murG – UDP-N-acetylglucosamine--N-acetylmuramyl-(pentapeptide) pyrophosphoryl-undecaprenol N-acetylglucosamine transferase in Bacillus subtilis

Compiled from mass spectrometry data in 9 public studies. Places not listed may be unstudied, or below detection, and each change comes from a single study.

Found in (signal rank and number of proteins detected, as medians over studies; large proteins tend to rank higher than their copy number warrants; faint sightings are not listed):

- cultured cells	no. 380 of 1700 (6 studies, 210 to 660)
- spores	no. 500 of 1500 (2 studies, 450 to 540)
- pellicle biofilm	no. 650 of 2500 (1 study)

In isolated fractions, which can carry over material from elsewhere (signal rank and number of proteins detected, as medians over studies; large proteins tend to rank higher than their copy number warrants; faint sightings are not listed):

- cultured cells, soluble fraction	no. 490 of 1700 (1 study)

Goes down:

- Bacillus subtilis PY79 wild-type cells; 3% ethanol (60 min) vs untreated: 1.9-fold (n=3)
- Bacillus subtilis PY79 cells with clean deletion of rsbRA-rsbS and all other stressosome components; 3% ethanol (60 min) vs untreated, in stressosome deletion strain: 2-fold (n=3)
- Bacillus subtilis PY79 cells with stop codons in rsbRA and rsbS and deletion of other stressosome components; 3% ethanol (60 min) vs untreated, in rsbRA/rsbS stop-codon strain: 2-fold (n=3)
- Bacillus subtilis 168 cells grown in LB; transition phase vs late exponential phase, wild type: 1.6-fold (n=4)
- Bacillus subtilis 168 cells grown in LB; transition phase vs late exponential phase, ymcA deletion: 1.6-fold (n=4)
- pellicle biofilm of Bacillus subtilis NCIB 3610; 20 h vs 8 h of biofilm growth: 2.1-fold (n=3)
- pellicle biofilm of Bacillus subtilis NCIB 3610; 32 h vs 8 h of biofilm growth: 1.9-fold (n=3)